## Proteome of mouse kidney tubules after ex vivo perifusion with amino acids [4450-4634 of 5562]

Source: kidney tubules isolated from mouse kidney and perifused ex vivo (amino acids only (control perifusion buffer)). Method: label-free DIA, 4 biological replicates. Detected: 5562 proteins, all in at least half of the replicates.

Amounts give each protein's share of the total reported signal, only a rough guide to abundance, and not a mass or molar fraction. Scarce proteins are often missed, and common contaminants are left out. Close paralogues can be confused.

Ubiquitin-associated protein 2 (Ubap2) [Q91VX2]: 4.6 ppm; Mitogen-activated protein kinase kinase kinase 5 (Map3k5) [O35099]: 4.6 ppm, seen in 3 of 4; Mitoguardin 2 (Miga2) [Q8BK03]: 4.6 ppm, seen in 3 of 4; All trans-polyprenyl-diphosphate synthase PDSS2 (Pdss2) [Q33DR3]: 4.6 ppm, seen in 3 of 4; Nonsense-mediated mRNA decay factor SMG8 (Smg8) [Q8VE18]: 4.6 ppm; Inositol 1,4,5-trisphosphate-gated calcium channel ITPR3 (Itpr3) [P70227]: 4.6 ppm, seen in 3 of 4; PHD finger protein 14 (Phf14) [Q9D4H9]: 4.6 ppm, seen in 3 of 4; Extended synaptotagmin-2 (Esyt2) [Q3TZZ7]: 4.6 ppm, seen in 3 of 4; Ras-related protein Rab-3A (Rab3a) [P63011]: 4.6 ppm, seen in 3 of 4; Mitogen-activated protein kinase 9 (Mapk9) [Q9WTU6]: 4.6 ppm, seen in 3 of 4; Protein Smaug homolog 2 (Samd4b) [Q80XS6]: 4.6 ppm; Pro-epidermal growth factor (Egf) [P01132]: 4.6 ppm; Hepatocyte nuclear factor 1-alpha (Hnf1a) [P22361]: 4.6 ppm; Histone deacetylase complex subunit SAP18 (Sap18) [O55128]: 4.6 ppm, seen in 3 of 4; Vam6/Vps39-like protein (Vps39) [Q8R5L3]: 4.6 ppm, seen in 3 of 4; Microtubule-associated serine/threonine-protein kinase 2 (Mast2) [Q60592]: 4.6 ppm; Tudor-interacting repair regulator protein (Nudt16l1) [Q8VHN8]: 4.5 ppm, seen in 3 of 4; General transcription factor 3C polypeptide 5 (Gtf3c5) [Q8R2T8]: 4.5 ppm, seen in 3 of 4; Choline kinase alpha (Chka) [O54804]: 4.5 ppm, seen in 3 of 4; Vitamin D3 receptor (Vdr) [P48281]: 4.5 ppm, seen in 3 of 4; Elongator complex protein 1 (Elp1) [Q7TT37]: 4.5 ppm, seen in 3 of 4; Kinesin light chain 1 (Klc1) [O88447]: 4.5 ppm; Phytanoyl-CoA hydroxylase-interacting protein (Phyhip) [Q8K0S0]: 4.5 ppm, seen in 2 of 4; Nucleus accumbens-associated protein 1 (Nacc1) [Q7TSZ8]: 4.5 ppm, seen in 2 of 4; Tubulin beta-6 chain (Tubb6) [Q922F4]: 4.5 ppm, seen in 3 of 4.
Tripartite motif-containing protein 2 (Trim2) [Q9ESN6]: 4.5 ppm; Ras association domain-containing protein 8 (Rassf8) [Q8CJ96]: 4.5 ppm, seen in 3 of 4; Membrane-associated guanylate kinase, WW and PDZ domain-containing protein 1 (Magi1) [Q6RHR9]: 4.5 ppm; Nephronectin (Npnt) [Q91V88]: 4.5 ppm; General transcription factor IIH subunit 4 (Gtf2h4) [O70422]: 4.5 ppm; Dedicator of cytokinesis protein 4 (Dock4) [P59764]: 4.5 ppm, seen in 3 of 4; Synapse defective 1, Rho GTPase, homolog 2 (C. elegans) (Syde2) [E9PUP1]: 4.5 ppm; Trinucleotide repeat-containing gene 6B protein (Tnrc6b) [Q8BKI2]: 4.5 ppm; Fibrocystin (Pkhd1) [E9PZ36]: 4.5 ppm; Centrosomal protein of 68 kDa (Cep68) [Q8C0D9]: 4.5 ppm, seen in 3 of 4; Splicing factor 3B subunit 5 (Sf3b5) [Q923D4]: 4.5 ppm, seen in 3 of 4; Ral GTPase-activating protein subunit alpha-2 (Ralgapa2) [A3KGS3]: 4.5 ppm; Alpha- and gamma-adaptin-binding protein p34 (Aagab) [Q8R2R3]: 4.4 ppm, seen in 3 of 4; Large ribosomal subunit protein uL30m (Mrpl30) [Q9D7N6]: 4.4 ppm, seen in 3 of 4; Immunoglobulin-binding protein 1 (Igbp1) [Q61249]: 4.4 ppm; von Willebrand factor A domain-containing protein 1 (Vwa1) [Q8R2Z5]: 4.4 ppm; Phosphatidylinositol-3,5-bisphosphate 3-phosphatase MTMR3 (Mtmr3) [Q8K296]: 4.4 ppm, seen in 3 of 4; Protein WWC2 (Wwc2) [Q6NXJ0]: 4.4 ppm; COMM domain-containing protein 9 (Commd9) [Q8K2Q0]: 4.4 ppm, seen in 3 of 4; Immunity-related GTPase family M protein 2 (Irgm2) [A0A140LIF8]: 4.4 ppm, seen in 3 of 4; Retinol-binding protein 4 (Rbp4) [Q00724]: 4.4 ppm; Uridine diphosphate glucose pyrophosphatase NUDT14 (Nudt14) [Q9D142]: 4.4 ppm, seen in 2 of 4; E3 ubiquitin-protein ligase BRE1A (Rnf20) [Q5DTM8]: 4.4 ppm; GDP-Man:Man(3)GlcNAc(2)-PP-Dol alpha-1,2-mannosyltransferase (Alg11) [Q3TZM9]: 4.4 ppm, seen in 3 of 4; Stomatin (Stom) [P54116]: 4.4 ppm, seen in 3 of 4.
Ubiquitin-conjugating enzyme E2 H (Ube2h) [P62257]: 4.4 ppm, seen in 3 of 4; Disintegrin and metalloproteinase domain-containing protein 9 (Adam9) [Q61072]: 4.4 ppm; Solute carrier family 53 member 1 (Xpr1) [Q9Z0U0]: 4.4 ppm, seen in 3 of 4; RING-type E3 ubiquitin-protein ligase PPIL2 (Ppil2) [Q9D787]: 4.4 ppm; ATP-dependent RNA helicase DDX18 (Ddx18) [Q8K363]: 4.4 ppm; Elongin-A (Eloa) [Q8CB77]: 4.4 ppm; Antiviral innate immune response receptor RIG-I (Rigi) [Q6Q899]: 4.4 ppm; Amine oxidase [copper-containing] 3 (Aoc3) [O70423]: 4.4 ppm, seen in 3 of 4; Small acidic protein (Smap) [Q9R0P4]: 4.3 ppm, seen in 3 of 4; Poly(A) polymerase alpha (Papola) [Q61183]: 4.3 ppm, seen in 3 of 4; GH3 domain-containing protein (Ghdc) [Q99J23]: 4.3 ppm, seen in 3 of 4; Zinc fingers and homeoboxes protein 1 (Zhx1) [P70121]: 4.3 ppm; IQ motif and SEC7 domain-containing protein 1 (Iqsec1) [Q8R0S2]: 4.3 ppm; Guanine nucleotide-binding protein subunit alpha-12 (Gna12) [P27600]: 4.3 ppm, seen in 3 of 4; CCR4-NOT transcription complex subunit 10 (Cnot10) [Q8BH15]: 4.3 ppm, seen in 3 of 4; Torsin-1A (Tor1a) [Q9ER39]: 4.3 ppm, seen in 3 of 4; Chromobox protein homolog 5 (Cbx5) [Q61686]: 4.3 ppm, seen in 3 of 4; Monocarboxylate transporter 5 (Slc16a4) [Q8R0M8]: 4.3 ppm, seen in 3 of 4; Ecotropic viral integration site 5 like (Evi5l) [H3BL92]: 4.3 ppm; Trans-Golgi network integral membrane protein 1 (Tgoln1) [Q62313]: 4.3 ppm; Golgin subfamily A member 3 (Golga3) [P55937]: 4.3 ppm; RAD50-interacting protein 1 (Rint1) [Q8BZ36]: 4.3 ppm, seen in 2 of 4; Uroporphyrinogen decarboxylase (Urod) [P70697]: 4.3 ppm, seen in 3 of 4; Neuron navigator 2 (Nav2) [V9GX91]: 4.3 ppm, seen in 3 of 4; Bridge-like lipid transfer protein family member 1 (Bltp1) [A2AAE1]: 4.3 ppm.
E3 ubiquitin-protein ligase UBR3 (Ubr3) [Q5U430]: 4.3 ppm; ADP-ribosyl cyclase/cyclic ADP-ribose hydrolase 1 (Cd38) [P56528]: 4.3 ppm, seen in 3 of 4; Protein LSM14 homolog B (Lsm14b) [Q8CGC4]: 4.3 ppm; pre-mRNA 3' end processing protein WDR33 (Wdr33) [Q8K4P0]: 4.3 ppm; Transcription factor ETV6 (Etv6) [P97360]: 4.3 ppm; Polyphosphoinositide phosphatase (Fig4) [Q91WF7]: 4.3 ppm, seen in 3 of 4; ATP-dependent RNA helicase DDX50 (Ddx50) [Q99MJ9]: 4.2 ppm, seen in 3 of 4; Receptor-type tyrosine-protein phosphatase eta (Ptprj) [Q64455]: 4.2 ppm, seen in 3 of 4; Gap junction beta-1 protein (Gjb1) [P28230]: 4.2 ppm, seen in 3 of 4; Hyccin (Hycc1) [Q6P9N1]: 4.2 ppm, seen in 3 of 4; Death-associated protein kinase 1 (Dapk1) [Q80YE7]: 4.2 ppm, seen in 3 of 4; 3222402P14Rik protein (Ppp2r3a) [B2RXC8]: 4.2 ppm, seen in 3 of 4; Prolyl 3-hydroxylase OGFOD1 (Ogfod1) [Q3U0K8]: 4.2 ppm; 3'-5' RNA helicase YTHDC2 (Ythdc2) [B2RR83]: 4.2 ppm; E3 ubiquitin-protein ligase UBR2 (Ubr2) [Q6WKZ8]: 4.2 ppm; Presenilin-2 (Psen2) [Q61144]: 4.2 ppm, seen in 3 of 4; Caskin-2 (Caskin2) [Q8VHK1]: 4.2 ppm, seen in 3 of 4; CCR4-NOT transcription complex subunit 9 (Cnot9) [Q9JKY0]: 4.2 ppm; E3 ubiquitin-protein ligase RNF135 (Rnf135) [Q9CWS1]: 4.2 ppm; RanBP-type and C3HC4-type zinc finger-containing protein 1 (Rbck1) [Q9WUB0]: 4.2 ppm, seen in 3 of 4; Phosphatidate phosphatase LPIN1 (Lpin1) [Q91ZP3]: 4.2 ppm; ERO1-like protein beta (Ero1b) [Q8R2E9]: 4.2 ppm, seen in 3 of 4; Ectonucleotide pyrophosphatase/phosphodiesterase family member 5 (Enpp5) [Q9EQG7]: 4.2 ppm, seen in 3 of 4; Major facilitator superfamily domain-containing protein 9 (Mfsd9) [Q8C0T7]: 4.2 ppm; Transmembrane protein 222 (Tmem222) [Q8BVA2]: 4.2 ppm, seen in 3 of 4.
E3 ubiquitin-protein ligase NEDD4-like (Nedd4l) [Q8CFI0]: 4.2 ppm, seen in 3 of 4; Signal-induced proliferation-associated 1-like protein 3 (Sipa1l3) [G3X9J0]: 4.2 ppm; Mitochondrial dynamics protein MID51 (Mief1) [Q8BGV8]: 4.2 ppm, seen in 3 of 4; RING finger protein 214 (Rnf214) [Q8BFU3]: 4.2 ppm; Phosphatidylinositol 4-phosphate 5-kinase type-1 alpha (Pip5k1a) [P70182]: 4.2 ppm; Fanconi anemia group B protein homolog (Fancb) [Q5XJY6]: 4.2 ppm, seen in 3 of 4; Beta-1,4-glucuronyltransferase 1 (B4gat1) [Q8BWP8]: 4.1 ppm, seen in 3 of 4; Glucocorticoid receptor (Nr3c1) [P06537]: 4.1 ppm; Sodium-independent sulfate anion transporter (Slc26a11) [Q80ZD3]: 4.1 ppm; tRNA-dihydrouridine(47) synthase [NAD(P)(+)]-like (Dus3l) [Q91XI1]: 4.1 ppm; Ubiquitin carboxyl-terminal hydrolase 47 (Usp47) [Q8BY87]: 4.1 ppm; E3 ubiquitin-protein ligase HECTD3 (Hectd3) [Q3U487]: 4.1 ppm, seen in 3 of 4; Tuftelin-interacting protein 11 (Tfip11) [Q9ERA6]: 4.1 ppm; Serine/threonine-protein kinase MRCK gamma (Cdc42bpg) [Q80UW5]: 4.1 ppm, seen in 3 of 4; Y-box-binding protein 2 (Ybx2) [Q9Z2C8]: 4.1 ppm; Protein misato homolog 1 (Msto1) [Q2YDW2]: 4.1 ppm, seen in 3 of 4; Phosphofurin acidic cluster sorting protein 1 (Pacs1) [Q8K212]: 4.1 ppm, seen in 3 of 4; Putative GTP-binding protein 6 (Gtpbp6) [Q3U6U5]: 4.1 ppm, seen in 3 of 4; Methionine synthase (Mtr) [A6H5Y3]: 4.1 ppm; tRNA (guanine(27)-N(2))-dimethyltransferase (Trmt1l) [A2RSY6]: 4.1 ppm; Bifunctional UDP-N-acetylglucosamine 2-epimerase/N-acetylmannosamine kinase (Gne) [Q91WG8]: 4.1 ppm, seen in 3 of 4; RING finger and SPRY domain-containing protein 1 (Rspry1) [Q8BVR6]: 4 ppm; Interferon regulatory factor 2-binding protein 1 (Irf2bp1) [Q8R3Y8]: 4 ppm; Ankyrin-2 (Ank2) [Q8C8R3]: 4 ppm; WD repeat domain phosphoinositide-interacting protein 1 (Wipi1) [Q8R3E3]: 4 ppm, seen in 3 of 4.
U4/U6.U5 small nuclear ribonucleoprotein 27 kDa protein (Snrnp27) [Q8K194]: 4 ppm, seen in 2 of 4; Phosphatidate cytidylyltransferase 2 (Cds2) [Q99L43]: 4 ppm; Phosphatidylinositol 4-kinase type 2-beta (Pi4k2b) [Q8CBQ5]: 4 ppm; Ubiquitin-associated domain-containing protein 1 (Ubac1) [Q8VDI7]: 4 ppm; FRAS1-related extracellular matrix protein 2 (Frem2) [Q6NVD0]: 4 ppm, seen in 3 of 4; General transcription factor 3C polypeptide 2 (Gtf3c2) [Q8BL74]: 4 ppm; Integrator complex subunit 11 (Ints11) [Q9CWS4]: 4 ppm, seen in 3 of 4; Transmembrane protein 169 (Tmem169) [Q8BG50]: 4 ppm, seen in 3 of 4; Coiled-coil and C2 domain-containing protein 1A (Cc2d1a) [Q8K1A6]: 4 ppm; SPRY domain-containing protein 7 (Spryd7) [Q3TFQ1]: 4 ppm, seen in 3 of 4; Arf-GAP with GTPase, ANK repeat and PH domain-containing protein 3 (Agap3) [Q8VHH5]: 4 ppm, seen in 3 of 4; Dual serine/threonine and tyrosine protein kinase (Dstyk) [Q6XUX1]: 4 ppm, seen in 3 of 4; Zinc finger protein 219 (Znf219) [Q6IQX8]: 4 ppm; DNA helicase (Chd3) [B1AR17]: 4 ppm; Acyl-coenzyme A amino acid N-acyltransferase 1 (Acnat1) [A2AKK5]: 4 ppm, seen in 2 of 4; Rhophilin-1 (Rhpn1) [Q61085]: 3.9 ppm, seen in 3 of 4; LIM and calponin homology domains-containing protein 1 (Limch1) [Q3UH68]: 3.9 ppm; Calponin-1 (Cnn1) [Q08091]: 3.9 ppm, seen in 3 of 4; Acyl-CoA-binding domain-containing protein 6 (Acbd6) [Q9D061]: 3.9 ppm; Smoothelin (Smtn) [Q921U8]: 3.9 ppm; Coiled-coil domain-containing protein 9 (Ccdc9) [Q8VC31]: 3.9 ppm, seen in 3 of 4; Disheveled-associated activator of morphogenesis 1 (Daam1) [Q8BPM0]: 3.9 ppm, seen in 3 of 4; Geranylgeranyl pyrophosphate synthase (Ggps1) [Q9WTN0]: 3.9 ppm, seen in 3 of 4; Anion exchange protein 2 (Slc4a2) [P13808]: 3.9 ppm; Solute carrier family 12 member 9 (Slc12a9) [Q99MR3]: 3.9 ppm, seen in 3 of 4.
NADH dehydrogenase (ubiquinone) complex I, assembly factor 6 (Ndufaf6) [A2AIL4]: 3.9 ppm, seen in 3 of 4; Protein FAM114A2 (Fam114a2) [Q8VE88]: 3.9 ppm; Protein arginine N-methyltransferase 3 (Prmt3) [Q922H1]: 3.9 ppm; Integrin-linked kinase-associated serine/threonine phosphatase 2C (Ilkap) [Q8R0F6]: 3.9 ppm; Zinc finger MYM-type protein 4 (Zmym4) [A2A791]: 3.9 ppm; DNA-directed RNA polymerase III subunit RPC5 (Polr3e) [Q9CZT4]: 3.9 ppm, seen in 3 of 4; Kin of IRRE-like protein 1 (Kirrel1) [Q80W68]: 3.9 ppm, seen in 3 of 4; Ubiquitin carboxyl-terminal hydrolase 20 (Usp20) [Q8C6M1]: 3.9 ppm, seen in 3 of 4; IgG receptor FcRn large subunit p51 (Fcgrt) [Q61559]: 3.9 ppm, seen in 3 of 4; Wings apart-like protein homolog (Wapl) [Q65Z40]: 3.9 ppm; Mitotic interactor and substrate of PLK1 (Misp) [Q9D279]: 3.9 ppm; Membrane-bound acylglycerophosphatidylinositol O-acyltransferase MBOAT7 (Mboat7) [Q8CHK3]: 3.9 ppm, seen in 3 of 4; Lysosomal acid phosphatase (Acp2) [P24638]: 3.8 ppm, seen in 3 of 4; Germinal-center associated nuclear protein (Mcm3ap) [Q9WUU9]: 3.8 ppm; Epithelial splicing regulatory protein 2 (Esrp2) [Q8K0G8]: 3.8 ppm, seen in 2 of 4; Eukaryotic translation initiation factor 4E type 2 (Eif4e2) [Q8BMB3]: 3.8 ppm, seen in 3 of 4; Amyloid beta precursor protein binding family B member 2 (Apbb2) [Q9DBR4]: 3.8 ppm; Zinc finger CCCH domain-containing protein 13 (Zc3h13) [E9Q784]: 3.8 ppm; Aldehyde dehydrogenase X, mitochondrial (Aldh1b1) [Q9CZS1]: 3.8 ppm, seen in 3 of 4; Hematopoietic progenitor cell antigen CD34 (Cd34) [Q64314]: 3.8 ppm, seen in 3 of 4; Glycerol-3-phosphate acyltransferase 4 (Gpat4) [Q8K2C8]: 3.8 ppm; Tumor protein p63-regulated gene 1-like protein (Tprg1l) [Q9DBS2]: 3.8 ppm, seen in 3 of 4; Zinc finger protein 830 (Znf830) [Q8R1N0]: 3.8 ppm; D-aminoacyl-tRNA deacylase 1 (Dtd1) [Q9DD18]: 3.8 ppm, seen in 3 of 4; Papillary Renal Cell carcinoma (Translocation-associated) (Prcc) [Q9EQC8]: 3.8 ppm.
Ataxin-3 (Atxn3) [Q9CVD2]: 3.8 ppm; Cleavage stimulation factor subunit 1 (Cstf1) [Q99LC2]: 3.8 ppm, seen in 3 of 4; Serine/threonine-protein kinase 16 (Stk16) [O88697]: 3.8 ppm; Sodium-dependent phosphate transporter 2 (Slc20a2) [Q80UP8]: 3.8 ppm; Nuclear receptor-binding protein (Nrbp1) [Q99J45]: 3.8 ppm, seen in 3 of 4; MRG/MORF4L-binding protein (Mrgbp) [Q9DAT2]: 3.8 ppm; Protein AATF (Aatf) [Q9JKX4]: 3.8 ppm; Microtubule-associated serine/threonine-protein kinase 4 (Mast4) [Q811L6]: 3.8 ppm; Dual specificity protein phosphatase 22 (Dusp22) [Q99N11]: 3.8 ppm, seen in 3 of 4; DnaJ homolog subfamily C member 1 (Dnajc1) [Q61712]: 3.8 ppm.